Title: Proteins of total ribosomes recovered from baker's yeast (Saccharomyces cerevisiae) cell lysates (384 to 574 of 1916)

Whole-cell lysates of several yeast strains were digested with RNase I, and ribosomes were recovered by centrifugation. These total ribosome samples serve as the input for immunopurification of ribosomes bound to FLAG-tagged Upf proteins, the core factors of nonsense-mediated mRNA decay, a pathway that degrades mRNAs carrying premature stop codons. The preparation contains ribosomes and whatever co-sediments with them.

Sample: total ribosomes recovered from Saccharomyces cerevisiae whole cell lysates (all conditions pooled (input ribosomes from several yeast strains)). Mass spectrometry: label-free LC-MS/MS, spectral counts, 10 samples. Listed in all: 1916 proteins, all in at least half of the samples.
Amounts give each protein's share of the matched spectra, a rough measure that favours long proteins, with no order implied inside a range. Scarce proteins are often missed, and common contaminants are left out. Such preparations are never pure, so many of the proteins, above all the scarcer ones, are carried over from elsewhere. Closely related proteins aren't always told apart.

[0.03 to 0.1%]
* C-1-tetrahydrofolate synthase, cytoplasmic (ADE3)  annotated in: cytoplasm and nucleus
* ATPase family gene 2 protein (AFG2)  annotated in: cytoplasm
* Alpha-1,3/1,6-mannosyltransferase ALG2 (ALG2)  annotated in: endoplasmic reticulum
* Alpha-1,2-mannosyltransferase ALG9 (ALG9)  annotated in: endoplasmic reticulum
* Aromatic/aminoadipate aminotransferase 1 (ARO8)  annotated in: cytoplasm
* ATP synthase subunit gamma, mitochondrial (ATP3)  annotated in: mitochondrion
* GTPase-GDP dissociation stimulator BEM4 (BEM4)  annotated in: nucleus and cytoplasm
* Nuclear segregation protein BFR1 (BFR1)
* Protein BFR2 (BFR2)  annotated in: nucleus and nucleolus
* Protein BMH1 (BMH1)
* NADH-cytochrome b5 reductase 1 (CBR1)  annotated in: mitochondrion
* CCR4-Not complex 3'-5'-exoribonuclease subunit Ccr4 (CCR4)  annotated in: cytoplasm and nucleus
* Eukaryotic translation initiation factor 4E (CDC33)  annotated in: cytoplasm and nucleus
* Cytoplasmic export protein 1 (CEX1)  annotated in: cytoplasm
* Casein kinase II subunit alpha' (CKA2)
* Ataxin-10 homolog (CTR86)  annotated in: cytoplasm
* ATP-dependent RNA helicase DBP10 (DBP10)  annotated in: nucleus and nucleolus
* ATP-dependent RNA helicase DBP8 (DBP8)  annotated in: nucleus and nucleolus
* m7GpppN-mRNA hydrolase (DCP2)  annotated in: cytoplasm and p-body
* Dimethyladenosine transferase (DIM1)  annotated in: cytoplasm and nucleus
* D-2-hydroxyglutarate--pyruvate transhydrogenase DLD3 (DLD3)  annotated in: cytoplasm
* Sphingosine-1-phosphate lyase (DPL1)  annotated in: endoplasmic reticulum
* Dolichol-phosphate mannosyltransferase (DPM1)  annotated in: endoplasmic reticulum
* Nascent polypeptide-associated complex subunit beta-1 (EGD1)  annotated in: cytoplasm and nucleus
* Elongator complex protein 3 (ELP3)  annotated in: cytoplasm and nucleus
* Essential for maintenance of the cell wall protein 1 (EMW1)  annotated in: cytoplasm and nucleus
* Squalene epoxidase ERG1 (ERG1)  annotated in: microsome membrane and endoplasmic reticulum
* C-22 sterol desaturase ERG5 (ERG5)  annotated in: endoplasmic reticulum
* Squalene synthase ERG9 (ERG9)  annotated in: endoplasmic reticulum and microsome
* Enhancer of translation termination 1 (ETT1)  annotated in: nucleus
* Peptidyl-prolyl cis-trans isomerase (FPR3)  annotated in: nucleus and nucleolus
* FK506-binding protein 4 (FPR4)  annotated in: nucleus
* H/ACA ribonucleoprotein complex subunit GAR1 (GAR1)  annotated in: nucleus and nucleolus
* 1,3-beta-glucanosyltransferase GAS1 (GAS1)  annotated in: cell membrane and secreted
* Eukaryotic translation initiation factor 2 subunit gamma (GCD11)  annotated in: cytoplasm and cytosol
* Translation initiation factor eIF2B subunit delta (GCD2)  annotated in: cytoplasm and cytosol
* Translation initiation factor eIF2B subunit alpha (GCN3)  annotated in: cytoplasm and cytosol
* Low specificity L-threonine aldolase (GLY1)
* 6-phosphogluconate dehydrogenase, decarboxylating 1 (GND1)  annotated in: cytoplasm
* High-affinity glutamine permease (GNP1)  annotated in: mitochondrion
* GPI transamidase component GPI16 (GPI16)  annotated in: endoplasmic reticulum
* Glycerol-1-phosphate phosphohydrolase 1 (GPP1)  annotated in: cytoplasm and nucleus
* Glucose-signaling factor 2 (GSF2)  annotated in: endoplasmic reticulum
* GMP synthase [glutamine-hydrolyzing] (GUA1)  annotated in: cytoplasm and cytosol
* Protein HGH1 (HGH1)
* Histone H4 (HHF1)  annotated in: nucleus and chromosome
* Aspartate-semialdehyde dehydrogenase (HOM2)  annotated in: cytoplasm and cytosol
* Hexokinase-2 (HXK2)
* U3 small nucleolar ribonucleoprotein protein IMP4 (IMP4)  annotated in: nucleus and nucleolus
* Importin beta-like protein KAP120 (KAP120)  annotated in: cytoplasm and nucleus
* Importin beta-like protein KAP122 (KAP122)  annotated in: nucleus
* Lysine--tRNA ligase, cytoplasmic (KRS1)  annotated in: cytoplasm
* Probable mannosyltransferase KTR3 (KTR3)  annotated in: membrane
* Homocitrate synthase, cytosolic isozyme (LYS20/LYS21)  annotated in: cytoplasm
* Protein MAK16 (MAK16)  annotated in: nucleus
* Multiprotein-bridging factor 1 (MBF1)  annotated in: cytoplasm and nucleus
* DNA replication licensing factor MCM2 (MCM2)  annotated in: nucleus
* DNA replication licensing factor MCM3 (MCM3)  annotated in: nucleus
* DNA replication licensing factor MCM7 (MCM7)  annotated in: cytoplasm and nucleus
* ATP-dependent clpX-like chaperone, mitochondrial (MCX1)  annotated in: mitochondrion
* DnaJ homolog 1, mitochondrial (MDJ1)  annotated in: mitochondrion
* Homocysteine/cysteine synthase (MET17)  annotated in: cytoplasm
* Mitochondrial genome maintenance protein MGM101 (MGM101)  annotated in: mitochondrion
* Post-transcriptional regulator MKT1 (MKT1)  annotated in: cytoplasm and cytosol
* TATA-binding protein-associated factor MOT1 (MOT1)  annotated in: mitochondrion and nucleus
* RNA-binding protein MRN1 (MRN1)  annotated in: cytoplasm
* Small ribosomal subunit protein uS2m (MRP4)  annotated in: mitochondrion
* Large ribosomal subunit protein bL28m (MRPL24)  annotated in: mitochondrion
* Large ribosomal subunit protein mL44 (MRPL3)  annotated in: mitochondrion
* Large ribosomal subunit protein mL38 (MRPL35)  annotated in: mitochondrion
* Small ribosomal subunit protein mS45 (MRPS35)  annotated in: mitochondrion
* DNA mismatch repair protein MSH2 (MSH2)  annotated in: nucleus
* mRNA transport regulator MTR10 (MTR10)  annotated in: nucleus
* RNA-binding protein NAB6 (NAB6)  annotated in: cytoplasm
* Small ribosomal subunit protein uS4m (NAM9)  annotated in: mitochondrion
* N-terminal acetyltransferase A complex subunit NAT1 (NAT1)  annotated in: cytoplasm
* NADPH--cytochrome P450 reductase (NCP1)  annotated in: endoplasmic reticulum and mitochondrion
* External NADH-ubiquinone oxidoreductase 1, mitochondrial (NDE1)  annotated in: mitochondrion
* Nucleoporin NIC96 (NIC96)  annotated in: nucleus and nuclear pore complex
* 60S ribosome subunit biogenesis protein NIP7 (NIP7)  annotated in: cytoplasm and nucleus
* Nucleolar complex protein 4 (NOC4)  annotated in: nucleus and nucleolus
* Nucleolar complex protein 14 (NOP14)  annotated in: nucleus and nucleolus
* Nucleolar protein 16 (NOP16)  annotated in: nucleus and nucleolus
* General negative regulator of transcription subunit 3 (NOT3)  annotated in: cytoplasm and nucleus
* Ribosome biogenesis protein NSA1 (NSA1)  annotated in: nucleus and nucleolus
* Ribosome biogenesis protein NSA2 (NSA2)  annotated in: nucleus and nucleolus
* Nucleoporin NUP120 (NUP120)  annotated in: nucleus and nuclear pore complex
* Nucleoporin NUP145 (NUP145)  annotated in: nucleus and nuclear pore complex
* Nucleoporin NUP85 (NUP85)  annotated in: nucleus and nuclear pore complex
* Dolichyl-diphosphooligosaccharide--protein glycosyltransferase subunit 1 (OST1)  annotated in: endoplasmic reticulum
* Protein disulfide-isomerase (PDI1)  annotated in: endoplasmic reticulum
* Prohibitin-1 (PHB1)  annotated in: mitochondrion
* Prohibitin-2 (PHB2)  annotated in: mitochondrion
* SRP-independent targeting protein 3 (PHO88)  annotated in: endoplasmic reticulum and mitochondrion
* Sphingolipid long chain base-responsive protein PIL1 (PIL1)  annotated in: lipid droplet
* Lon protease homolog, mitochondrial (PIM1)  annotated in: mitochondrion
* Calcium-transporting ATPase 1 (PMR1)  annotated in: Golgi
* Dolichyl-phosphate-mannose--protein mannosyltransferase 2 (PMT2)  annotated in: endoplasmic reticulum
* Dolichyl-phosphate-mannose--protein mannosyltransferase 4 (PMT4)  annotated in: endoplasmic reticulum
* Pre-rRNA-processing protein PNO1 (PNO1)  annotated in: cytoplasm and nucleus
* tRNA wybutosine-synthesizing protein 4 (PPM2)  annotated in: cytoplasm and mitochondrion
* Proteasome subunit alpha type-6 (PRE5)  annotated in: cytoplasm and nucleus
* Proteasome subunit alpha type-3 (PRE9)  annotated in: cytoplasm and nucleus
* Ribose-phosphate pyrophosphokinase 3 (PRS3)  annotated in: cytoplasm
* mRNA-binding protein PUF3 (PUF3)  annotated in: mitochondrion and cytoplasm
* Proteasome subunit alpha type-5 (PUP2)  annotated in: cytoplasm and nucleus
* rRNA processing protein RCL1 (RCL1)  annotated in: nucleus and nucleolus
* 25S rRNA (cytosine(2278)-C(5))-methyltransferase (RCM1)  annotated in: nucleus and nucleolus
* Cytoplasmic 60S subunit biogenesis factor REI1 (REI1)  annotated in: cytoplasm
* Partitioning protein REP1 (REP1)  annotated in: nucleus
* Replication factor C subunit 1 (RFC1)  annotated in: nucleus
* Replication factor C subunit 3 (RFC3)  annotated in: nucleus
* Replication factor C subunit 5 (RFC5)  annotated in: nucleus
* Ribosome biogenesis protein RLP7 (RLP7)  annotated in: nucleus and nucleolus
* Protein arginine N-methyltransferase 2 (RMT2)  annotated in: cytoplasm and nucleus
* Ribonucleoside-diphosphate reductase large chain 1 (RNR1)  annotated in: cytoplasm
* ATP-dependent RNA helicase ROK1 (ROK1)  annotated in: nucleus and nucleolus
* DNA-directed RNA polymerase III subunit RPC3 (RPC82)  annotated in: cytoplasm and nucleus
* Ribosome production factor 1 (RPF1)  annotated in: nucleus and nucleolus
* Large ribosomal subunit protein eL22B (RPL22B)  annotated in: cytoplasm
* 26S proteasome regulatory subunit RPN3 (RPN3)
* 26S proteasome regulatory subunit RPN8 (RPN8)
* 26S proteasome regulatory subunit RPN9 (RPN9)
* DNA-directed RNA polymerase III subunit RPC1 (RPO31)  annotated in: nucleus
* Large ribosomal subunit protein P1A (RPP1A)  annotated in: cytoplasm
* Large ribosomal subunit protein P1B (RPP1B)  annotated in: cytoplasm
* Small ribosomal subunit protein eS10A (RPS10A)  annotated in: cytoplasm
* Small ribosomal subunit protein uS14A (RPS29A)  annotated in: cytoplasm
* Small ribosomal subunit protein uS14B (RPS29B)  annotated in: cytoplasm
* 26S proteasome regulatory subunit 8 homolog (RPT6)  annotated in: cytoplasm and nucleus
* Ribosomal RNA-processing protein 1 (RRP1)  annotated in: nucleus and nucleolus
* Ribosomal RNA-processing protein 9 (RRP9)  annotated in: nucleus and nucleolus
* Chromatin structure-remodeling complex protein RSC8 (RSC8)  annotated in: nucleus
* S-adenosylmethionine synthase 2 (SAM2)
* Serine/threonine-protein kinase SCH9 (SCH9)
* Proteasome subunit alpha type-1 (SCL1)  annotated in: cytoplasm and nucleus
* Vesicle-associated membrane protein-associated protein SCS2 (SCS2)  annotated in: endoplasmic reticulum and nucleus
* Protein transport protein SEC23 (SEC23)  annotated in: cytoplasmic vesicle and copii-coated vesicle membrane
* Coatomer subunit epsilon (SEC28)  annotated in: cytoplasm and Golgi
* Phosphomannomutase (SEC53)  annotated in: cytoplasm
* Nucleoporin SEH1 (SEH1)  annotated in: nucleus and nuclear pore complex
* Serine--tRNA ligase, cytoplasmic (SES1)  annotated in: cytoplasm and cytosol
* SED5-binding protein 2 (SFB2)  annotated in: cytoplasm and Golgi
* Suppressor of glycerol defect protein 1 (SGD1)  annotated in: nucleus and nucleolus
* Serine hydroxymethyltransferase, cytosolic (SHM2)  annotated in: cytoplasm
* Protein SIS1 (SIS1)  annotated in: cytoplasm and nucleus
* 1-acyl-sn-glycerol-3-phosphate acyltransferase (SLC1)  annotated in: lipid droplet
* ATP-dependent rRNA helicase SPB4 (SPB4)  annotated in: nucleus and nucleolus
* TATA-box-binding protein (SPT15)  annotated in: nucleus
* FACT complex subunit SPT16 (SPT16)  annotated in: nucleus and chromosome
* Signal recognition particle receptor subunit alpha homolog (SRP101)  annotated in: endoplasmic reticulum
* Sec sixty-one protein homolog (SSH1)  annotated in: endoplasmic reticulum
* ERAD-associated E3 ubiquitin-protein ligase DOA10 (SSM4)  annotated in: endoplasmic reticulum and nucleus
* Dolichyl-diphosphooligosaccharide--protein glycosyltransferase subunit STT3 (STT3)  annotated in: endoplasmic reticulum
* Synchronized import protein 1 (SYO1)  annotated in: cytoplasm and nucleus
* Glyceraldehyde-3-phosphate dehydrogenase 2 (TDH2)  annotated in: cytoplasm
* Eukaryotic translation initiation factor 3 subunit G (TIF35)  annotated in: cytoplasm
* Eukaryotic translation initiation factor 5 (TIF5)
* Eukaryotic translation initiation factor 6 (TIF6)  annotated in: cytoplasm and nucleus
* Transketolase 1 (TKL1)
* Translationally-controlled tumor protein homolog (TMA19)  annotated in: cytoplasm and cytoskeleton
* Mitochondrial import receptor subunit TOM40 (TOM40)  annotated in: mitochondrion
* Triosephosphate isomerase (TPI1)
* SAGA complex/NuA4 acetyltransferase complex subunit TRA1 (TRA1)  annotated in: nucleus
* Multifunctional tryptophan biosynthesis protein (TRP3)
* Very-long-chain enoyl-CoA reductase (TSC13)  annotated in: endoplasmic reticulum
* Elongation factor Tu, mitochondrial (TUF1)  annotated in: mitochondrion
* S-adenosyl-L-methionine-dependent tRNA 4-demethylwyosine synthase (TYW1)  annotated in: endoplasmic reticulum
* Adenylyltransferase and sulfurtransferase UBA4 (UBA4)  annotated in: cytoplasm and cytosol
* Ubiquitin carboxyl-terminal hydrolase 3 (UBP3)
* U3 small nucleolar RNA-associated protein 18 (UTP18)  annotated in: nucleus and nucleolus
* U3 small nucleolar RNA-associated protein 6 (UTP6)  annotated in: nucleus and nucleolus
* U3 small nucleolar RNA-associated protein 7 (UTP7)  annotated in: nucleus and nucleolus
* U3 small nucleolar RNA-associated protein 9 (UTP9)  annotated in: nucleus and nucleolus
* Vacuolar protein 8 (VAC8)  annotated in: vacuole
* V-type proton ATPase subunit H (VMA13)  annotated in: vacuole
* Vacuolar protein sorting-associated protein 1 (VPS1)  annotated in: cytoplasm and cytoskeleton
* Vacuolar transporter chaperone complex subunit 2 (VTC2)  annotated in: vacuole and cytoplasm
* Vacuolar transporter chaperone complex subunit 4 (VTC4)  annotated in: vacuole and cytoplasm
* Dolichyl-diphosphooligosaccharide--protein glycosyltransferase subunit WBP1 (WBP1)  annotated in: endoplasmic reticulum
* Arginine--tRNA ligase, cytoplasmic (YDR341C)  annotated in: cytoplasm and cytosol
* Citrate/oxoglutarate carrier protein (YHM2)  annotated in: mitochondrion
* IML2-like protein YKR018C (YKR018C)  annotated in: cytoplasm and nucleus
* Mitochondrial glycine transporter YMC1 (YMC1)  annotated in: mitochondrion
* Large ribosomal subunit protein uL4m (YML6)  annotated in: mitochondrion
* UPF0674 endoplasmic reticulum membrane protein YNR021W (YNR021W)  annotated in: endoplasmic reticulum
* Uncharacterized protein YOL098C (YOL098C)
* Cargo-transport protein YPP1 (YPP1)  annotated in: cytoplasmic granule and cell membrane
* RNA annealing protein YRA1 (YRA1)  annotated in: nucleus
* Mitochondrial inner membrane m-AAA protease component YTA12 (YTA12)  annotated in: mitochondrion
* Tyrosine-protein phosphatase YVH1 (YVH1)